## Actin-5C (Act5C) in Drosophila melanogaster [P10987]

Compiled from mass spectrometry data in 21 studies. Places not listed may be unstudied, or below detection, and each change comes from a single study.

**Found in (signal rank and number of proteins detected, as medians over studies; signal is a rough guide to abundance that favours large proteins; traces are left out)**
• S2 cells (Drosophila melanogaster with Cricket paralysis virus)	no. 1 of 1400 (1 study)
• S2 cells	no. 1 of 1400 (1 study)
• midgut	no. 5 of 1400 (3 studies, 1 to 6)
• testis	no. 11 of 5700 (1 study)
• trachea	no. 7 of 700 (1 study)
• preblastoderm embryo extract	no. 16 of 2500 (1 study)
• head	no. 130 of 4600 (2 studies, 89 to 170)
• flight muscle	no. 140 of 2200 (1 study)
• S2R+ cells	no. 1200 of 4200 (1 study)
• female reproductive tract	no. 980 of 1700 (1 study)

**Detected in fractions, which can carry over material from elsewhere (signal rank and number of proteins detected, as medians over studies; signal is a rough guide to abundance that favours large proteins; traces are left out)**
• L2-4 cells, membranes	no. 1 of 3900 (1 study)
• L2-4 cells, cytoplasm	no. 1 of 3300 (1 study)
• L2-4 cells, soluble nuclear extract	no. 2 of 3800 (1 study)
• Kc167 cells, nucleus	no. 6 of 3600 (1 study)
• L2-4 cells, final pellet	no. 6 of 3300 (1 study)
• L2-4 cells, chromatin	no. 8 of 3400 (1 study)
• embryo, nuclear matrix	no. 6 of 1300 (1 study)
• S2 cells, lipid droplets	no. 98 of 4100 (1 study)
• brain, mitochondria	no. 88 of 2000 (1 study)
• embryo, nucleus	no. 200 of 3600 (1 study)

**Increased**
• P. entomophila infection (6 h) vs uninfected — dissected guts of adult male Drosophila melanogaster — 4-fold (n=5)
• P. entomophila infection (16 h) vs uninfected — dissected guts of adult male Drosophila melanogaster — 5-fold (n=5)
• P. entomophila infection (16 h) vs uninfected — dissected guts of adult female Drosophila melanogaster — 12-fold (n=5)

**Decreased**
• Fl(2)d knockdown vs lacZ control knockdown — Drosophila S2R+ cells — 1.7-fold (n=4)
• Virilizer knockdown vs lacZ control knockdown — Drosophila S2R+ cells — 1.5-fold (n=4)

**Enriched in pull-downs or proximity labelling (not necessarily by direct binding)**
• H2A.Z-FlagHA pull-down vs control pull-down — anti-FLAG pull-downs from Drosophila melanogaster ovaries — 6.7-fold (n=3)
• Myc::Ecd wild-type pull-down vs mock — anti-Myc immunoprecipitates from Drosophila melanogaster S2 cells — 2.1-fold (n=4)
• Myc::Ecd del34 pull-down vs mock — anti-Myc immunoprecipitates from Drosophila melanogaster S2 cells — 2.2-fold (n=4)
• Myc-GFP-Hakai long pull-down vs Myc-GFP alone — GFP-trap pull-downs from Drosophila S2R+ cells — quantified only in Hakai long (n=2)

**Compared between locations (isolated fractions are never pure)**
• jump muscle vs flight muscle — Drosophila melanogaster — 1.5-fold higher (n=2)